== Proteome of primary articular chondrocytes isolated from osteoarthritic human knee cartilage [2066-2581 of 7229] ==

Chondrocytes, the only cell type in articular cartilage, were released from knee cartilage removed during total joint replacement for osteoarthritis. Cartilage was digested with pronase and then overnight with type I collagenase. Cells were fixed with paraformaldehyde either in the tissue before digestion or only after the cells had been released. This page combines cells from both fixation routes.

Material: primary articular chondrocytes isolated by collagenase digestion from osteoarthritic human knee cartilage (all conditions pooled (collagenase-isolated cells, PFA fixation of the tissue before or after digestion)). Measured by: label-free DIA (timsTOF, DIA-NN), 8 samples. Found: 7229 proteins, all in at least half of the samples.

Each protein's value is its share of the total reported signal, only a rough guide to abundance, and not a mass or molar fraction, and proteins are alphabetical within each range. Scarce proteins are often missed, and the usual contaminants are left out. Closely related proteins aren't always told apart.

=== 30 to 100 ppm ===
AASDHPPT [Q9NRN7]; ABRAXAS2 [Q15018]; ACOT7 [O00154]; ACSS2 [Q9NR19]; ACTL6A [O96019]; ACTR10 [Q9NZ32]; ACYP1 [P07311]; AGO3 [Q9H9G7].
AGTRAP [Q6RW13]; AKT1S1 [Q96B36]; ALDH1B1 [P30837]; ALG11 [Q2TAA5]; ALG9 [Q9H6U8]; ANAPC7 [Q9UJX3]; ANK3 [Q12955]; ANKFY1 [Q9P2R3].
APIP [Q96GX9]; APOO [Q9BUR5]; AQP1 [P29972]; ARFIP2 [P53365]; ARHGEF2 [Q92974]; ARHGEF7 [Q14155]; ARIH1 [Q9Y4X5]; ARL2 [P36404].
ARL6IP6 [Q8N6S5]; ARMC10 [Q8N2F6]; ARMCX1 [Q9P291]; ARMCX2 [Q7L311]; ARMCX3 [Q9UH62]; ARPIN [Q7Z6K5]; ASMTL [O95671]; ATAD3A [Q9NVI7].
ATE1 [O95260]; ATG3 [Q9NT62]; ATG7 [O95352]; ATP13A1 [Q9HD20]; ATP2C1 [P98194]; ATP6V0D1 [P61421]; ATP6V1C1 [P21283]; ATP6V1D [Q9Y5K8].
ATP6V1G1 [O75348]; ATRX [P46100]; ATXN2 [Q99700]; B4GALT7 [Q9UBV7]; BBS2 [Q9BXC9]; BCAT2 [O15382]; BCKDK [O14874]; BCL2 [P10415].
BPGM [P07738]; BPNT2 [Q9NX62]; BRCC3 [P46736]; CAB39 [Q9Y376]; CAMK2G [Q13555]; CAMSAP2 [Q08AD1]; CARM1 [Q86X55]; CARMIL1 [Q5VZK9].
CCDC124 [Q96CT7]; CCDC93 [Q567U6]; CD2AP [Q9Y5K6]; CD2BP2 [O95400]; CD81 [P60033]; CDC73 [Q6P1J9]; CDKN2AIP [Q9NXV6]; CHAMP1 [Q96JM3].
CHDH [Q8NE62]; CHI3L2 [Q15782]; CHMP1A [Q9HD42]; CHMP1B [Q7LBR1]; CHPF2 [Q9P2E5]; CKAP5 [Q14008]; CLEC11A [Q9Y240]; CNP [P09543].
CNPY3 [Q9BT09]; COL9A1 [P20849]; COMMD10 [Q9Y6G5]; COMMD3 [Q9UBI1]; COMMD9 [Q9P000]; COPG2 [Q9UBF2]; COPS7A [Q9UBW8]; COTL1 [Q14019].
COX6C [P09669]; CPNE2 [Q96FN4]; CRELD1 [Q96HD1]; CSPG4 [Q6UVK1]; CST3 [P01034]; CSTF1 [Q05048]; CSTF2 [P33240]; CTHRC1 [Q96CG8].
CTPS2 [Q9NRF8]; CUX1 [P39880]; CYB5R2 [Q6BCY4]; CYP20A1 [Q6UW02]; DBT [P11182]; DCAF7 [P61962]; DCAF8 [Q5TAQ9]; DCTN6 [O00399].
DDX18 [Q9NVP1]; DHRS7B [Q6IAN0]; DIAPH1 [O60610]; DLAT [P10515]; DNAJC19 [Q96DA6]; DNAJC3 [Q13217]; DNAJC9 [Q8WXX5]; DOCK1 [Q14185].
DOCK7 [Q96N67]; DOK1 [Q99704]; DPCD [Q9BVM2]; DPP3 [Q9NY33]; DPY19L3 [Q6ZPD9]; DR1 [Q01658]; DTYMK [P23919]; DUSP3 [P51452].
DYM [Q7RTS9]; DYNC1I2 [Q13409]; DYNC1LI2 [O43237]; DYNC2H1 [Q8NCM8]; DYNLT3 [P51808]; ECHDC3 [Q96DC8]; ECPAS [Q5VYK3]; EIF1 [P41567].
EIF2AK2 [P19525]; EIF2B4 [Q9UI10]; EIF5B [O60841]; ELMO1 [Q92556]; EMC10 [Q5UCC4]; EMC2 [Q15006]; EMC7 [Q9NPA0]; EMILIN1 [Q9Y6C2].
ENO3 [P13929]; EPN2 [O95208]; ERAP1 [Q9NZ08]; ERGIC2 [Q96RQ1]; ERLIN1 [O75477]; ETFDH [Q16134]; ETHE1 [O95571]; EXOSC2 [Q13868].
EXT2 [Q93063]; FAF1 [Q9UNN5]; FAM120C [Q9NX05]; FAM20B [O75063]; FAP [Q12884]; FCSK [Q8N0W3]; FGFBP2 [Q9BYJ0]; FHIP2A [Q5W0V3].
FKBP8 [Q14318]; FLOT2 [Q14254]; FMNL2 [Q96PY5]; FNDC3B [Q53EP0]; FNTA [P49354]; FST [P19883]; FUCA2 [Q9BTY2]; FXR1 [P51114].
GALNT7 [Q86SF2]; GATD1 [Q8NB37]; GCC2 [Q8IWJ2]; GGH [Q92820]; GGPS1 [O95749]; GHDC [Q8N2G8]; GLT8D2 [Q9H1C3]; GLYR1 [Q49A26].
GMPS [P49915]; GNL1 [P36915]; GNPNAT1 [Q96EK6]; GNS [P15586]; GOLGA5 [Q8TBA6]; GOLGA7 [Q7Z5G4]; GOLM2 [Q6P4E1]; GPX4 [P36969].
GSPT2 [Q8IYD1]; GSTM4 [Q03013]; GTPBP4 [Q9BZE4]; HAAO [P46952]; HDAC1 [Q13547]; HDHD3 [Q9BSH5]; HIBCH [Q6NVY1]; HIKESHI [Q53FT3].
HK2 [P52789]; HM13 [Q8TCT9]; HMGCL [P35914]; HMGN4 [O00479]; HMGN5 [P82970]; HNMT [P50135]; HOOK3 [Q86VS8]; IBSP [P21815].
IDUA [P35475]; IGF2BP2 [Q9Y6M1]; IK [Q13123]; IMPDH1 [P20839]; INPPL1 [O15357]; IREB2 [P48200]; ITM2A [O43736]; ITPR3 [Q14573].
IVD [P26440]; KCT2 [Q8NC54]; KDM5C [P41229]; KGD4 [P82909]; KLC1 [Q07866]; KLC2 [Q9H0B6]; KPNA3 [O00505]; KPNA6 [O60684].
LAMB2 [P55268]; LAMTOR1 [Q6IAA8]; LAMTOR2 [Q9Y2Q5]; LAMTOR3 [Q9UHA4]; LETM1 [O95202]; LLGL1 [Q15334]; LMCD1 [Q9NZU5]; LONP1 [P36776].
LOX [P28300]; LRPPRC [P42704]; LRRC57 [Q8N9N7]; LRRC8A [Q8IWT6]; LSM12 [Q3MHD2]; LSS [P48449]; LTN1 [O94822]; LYN [P07948].
LYPLAL1 [Q5VWZ2]; MAN2B2 [Q9Y2E5]; MAN2C1 [Q9NTJ4]; MAP4K4 [O95819]; MAP4K5 [Q9Y4K4]; MBOAT7 [Q96N66]; MCEE [Q96PE7]; ME2 [P23368].
MEF2D [Q14814]; METTL26 [Q96S19]; MFSD10 [Q14728]; MGAT1 [P26572]; MMGT1 [Q8N4V1]; MOB1B/MOB1A [Q7L9L4]; MON2 [Q7Z3U7]; MORF4L2 [Q15014].
MPG [P29372]; MRE11 [P49959]; MRI1 [Q9BV20]; MRTO4 [Q9UKD2]; MSI2 [Q96DH6]; MT-ATP6 [P00846]; MT1F [P04733]; MTA1 [Q13330].
MTARC2 [Q969Z3]; MTHFD1L [Q6UB35]; MTHFD2 [P13995]; MTMR12 [Q9C0I1]; MTMR2 [Q13614]; MTREX [P42285]; MVB12A [Q96EY5]; MVD [P53602].
MYCBP2 [O75592]; MYH14 [Q7Z406]; MYO1E [Q12965]; MYO5A [Q9Y4I1]; MYO6 [Q9UM54]; MYO9B [Q13459]; NAA10 [P41227]; NAA50 [Q9GZZ1].
NADK2 [Q4G0N4]; NAGLU [P54802]; NCDN [Q9UBB6]; NCOA5 [Q9HCD5]; NCSTN [Q92542]; NDE1 [Q9NXR1]; NDP [Q00604]; NDUFA10 [O95299].
NDUFA11 [Q86Y39]; NDUFA8 [P51970]; NDUFAF2 [Q8N183]; NDUFAF3 [Q9BU61]; NDUFAF4 [Q9P032]; NDUFB4 [O95168]; NDUFS5 [O43920]; NEK7 [Q8TDX7].
NEK9 [Q8TD19]; NENF [Q9UMX5]; NFIB [O00712]; NFXL1 [Q6ZNB6]; NHERF2 [Q15599]; NIBAN1 [Q9BZQ8]; NIPSNAP2 [O75323]; NISCH [Q9Y2I1].
NNT [Q13423]; NOC3L [Q8WTT2]; NPM3 [O75607]; NRM [Q8IXM6]; NT5DC1 [Q5TFE4]; NTPCR [Q9BSD7]; NUDCD1 [Q96RS6]; NUMB [P49757].
NUP107 [P57740]; NUP153 [P49790]; NUP205 [Q92621]; NUP214 [P35658]; NUP85 [Q9BW27]; NXN [Q6DKJ4]; OGA [O60502]; ORMDL2 [Q53FV1].
OSBPL1A [Q9BXW6]; OSBPL9 [Q96SU4]; OSTF1 [Q92882]; P3H4 [Q92791]; PAF1 [Q8N7H5]; PAIP1 [Q9H074]; PANK4 [Q9NVE7]; PBDC1 [Q9BVG4].
PBXIP1 [Q96AQ6]; PCK2 [Q16822]; PCOLCE [Q15113]; PCYT2 [Q99447]; PDCD11 [Q14690]; PDE6D [O43924]; PDLIM2 [Q96JY6]; PEA15 [Q15121].
PELO [Q9BRX2]; PFDN1 [O60925]; PFDN4 [Q9NQP4]; PFDN5 [Q99471]; PFKFB3 [Q16875]; PGGT1B [P53609]; PHKA2 [P46019]; PHKG1 [Q16816].
PHKG2 [P15735]; PHLDB1 [Q86UU1]; PIN4 [Q9Y237]; PKD2 [Q13563]; PKNOX2 [Q96KN3]; PLA2G4A [P47712]; PLBD2 [Q8NHP8]; PLCG1 [P19174].
PLEKHO2 [Q8TD55]; PLXDC2 [Q6UX71]; PNPLA6 [Q8IY17]; POLE3 [Q9NRF9]; POLR2A [P24928]; POLR2B [P30876]; PON2 [Q15165]; POR [P16435].
PPFIA1 [Q13136]; PPHLN1 [Q8NEY8]; PPM1A [P35813]; PPME1 [Q9Y570]; PPP1CC [P36873]; PPP1R3G [B7ZBB8]; PRKACA [P17612]; PRP4K [Q13523].
PRPF31 [Q8WWY3]; PRPF38B [Q5VTL8]; PRPF40A [O75400]; PRPF6 [O94906]; PRUNE1 [Q86TP1]; PSMB8 [P28062]; PSME3 [P61289]; PTBP3 [O95758].
PTDSS1 [P48651]; PTGIS [Q16647]; PTPN6 [P29350]; PTPRS [Q13332]; PTTG1IP [P53801]; PYM1 [Q9BRP8]; QTRT1 [Q9BXR0]; RAB22A [Q9UL26].
RAB2B [Q8WUD1]; RAB3GAP2 [Q9H2M9]; RAB4A [P20338]; RABAC1 [Q9UI14]; RABGGTA [Q92696]; RANGAP1 [P46060]; RBM4 [Q9BWF3]; RBMS1 [P29558].
RHOF [Q9HBH0]; RHOG [P84095]; RHOT1 [Q8IXI2]; RILPL1 [Q5EBL4]; RNMT [O43148]; ROCK1 [Q13464]; RRAGC [Q9HB90]; RSRP1 [Q9BUV0].
RTKN [Q9BST9]; S100A16 [Q96FQ6]; S100A3 [P33764]; SAFB2 [Q14151]; SCPEP1 [Q9HB40]; SCRIB [Q14160]; SCYL1 [Q96KG9]; SEC16A [O15027].
SENP8 [Q96LD8]; SEPSECS [Q9HD40]; SF3B4 [Q15427]; SF3B5 [Q9BWJ5]; SGCB [Q16585]; SGTA [O43765]; SH3D19 [Q5HYK7]; SH3KBP1 [Q96B97].
SHOC2 [Q9UQ13]; SKIC2 [Q15477]; SLC25A22 [Q9H936]; SLC35D1 [Q9NTN3]; SLC43A3 [Q8NBI5]; SLIRP [Q9GZT3]; SLK [Q9H2G2]; SMAP1 [Q8IYB5].
SMARCA2 [P51531]; SMARCC2 [Q8TAQ2]; SMARCD2 [Q92925]; SMG1 [Q96Q15]; SMOC2 [Q9H3U7]; SMPD4 [Q9NXE4]; SNAP23 [O00161]; SNF8 [Q96H20].
SNRPC [P09234]; SNW1 [Q13573]; SNX27 [Q96L92]; SNX4 [O95219]; SNX8 [Q9Y5X2]; SORBS1 [Q9BX66]; SPART [Q8N0X7]; SRPX2 [O60687].
STAG2 [Q8N3U4]; STAM2 [O75886]; STAU1 [O95793]; STBD1 [O95210]; STEAP4 [Q687X5]; STK38L [Q9Y2H1]; STRN [O43815]; STUB1 [Q9UNE7].
STX12 [Q86Y82]; STX4 [Q12846]; STX5 [Q13190]; STXBP1 [P61764]; SUCLA2 [Q9P2R7]; SUN1 [O94901]; SYNE1 [Q8NF91]; SYNGR1 [O43759].
SYNGR2 [O43760]; TACC1 [O75410]; TASOR [Q9UK61]; TBC1D17 [Q9HA65]; TBC1D9B [Q66K14]; TCAF2 [A6NFQ2]; TECR [Q9NZ01]; TEP1 [Q99973].
TFAM [Q00059]; TFRC [P02786]; THNSL1 [Q8IYQ7]; THOC6 [Q86W42]; THOP1 [P52888]; THUMPD3 [Q9BV44]; TM9SF1 [O15321]; TMA7 [Q9Y2S6].
TMBIM1 [Q969X1]; TMEM126A [Q9H061]; TMEM205 [Q6UW68]; TMEM30A [Q9NV96]; TMF1 [P82094]; TMOD1 [P28289]; TMTC3 [Q6ZXV5]; TNFSF13 [O75888].
TNIP2 [Q8NFZ5]; TOMM40 [O96008]; TOP1 [P11387]; TP53RK [Q96S44]; TPM1 [P09493]; TRA2A [Q13595]; TRAM1 [Q15629]; TRAPPC3 [O43617].
TRIP11 [Q15643]; TRIQK [Q629K1]; TRNT1 [Q96Q11]; TSC22D1 [Q15714]; TSC22D4 [Q9Y3Q8]; TSPAN6 [O43657]; TTC1 [Q99614]; TTC38 [Q5R3I4].
TUBG2 [Q9NRH3]; TWF1 [Q12792]; TXLNA [P40222]; TXNDC9 [O14530]; UBASH3B [Q8TF42]; UBE2O [Q9C0C9]; UBE2V1 [Q13404]; UBE3C [Q15386].
UBLCP1 [Q8WVY7]; UBR4 [Q5T4S7]; UBTF [P17480]; UGGT2 [Q9NYU1]; UMPS [P11172]; UNC119B [A6NIH7]; UQCRB [P14927]; UQCRFS1 [P47985].
USP15 [Q9Y4E8]; USP39 [Q53GS9]; USP47 [Q96K76]; UXS1 [Q8NBZ7]; VAC14 [Q08AM6]; VMA21 [Q3ZAQ7]; VPS13A [Q96RL7]; VPS16 [Q9H269].
VPS25 [Q9BRG1]; VPS33A [Q96AX1]; VPS35L [Q7Z3J2]; VPS45 [Q9NRW7]; WASHC4 [Q2M389]; WBP11 [Q9Y2W2]; WDR82 [Q6UXN9]; XRCC1 [P18887].
XYLB [O75191]; YAP1 [P46937]; YIPF2 [Q9BWQ6]; YIPF3 [Q9GZM5]; YTHDF3 [Q7Z739]; YY1 [P25490]; ZBTB7A [O95365]; ZC3HAV1L [Q96H79].
ZNF22 [P17026]; ZNF326 [Q5BKZ1]; ZNF512 [Q96ME7]; ZRANB2 [O95218].